**Mus musculus Q8C9M6, Large ribosomal subunit protein bL33m**

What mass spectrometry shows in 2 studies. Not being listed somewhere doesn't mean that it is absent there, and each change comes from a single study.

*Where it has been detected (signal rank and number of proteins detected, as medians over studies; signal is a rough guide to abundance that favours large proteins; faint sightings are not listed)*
• AML12 cells [no. 2800 of 4100 (1 study)]
• posterior presomitic mesoderm [no. 4200 of 7400 (1 study)]
• somites [no. 4300 of 7500 (1 study)]
• anterior presomitic mesoderm [no. 4400 of 7500 (1 study)]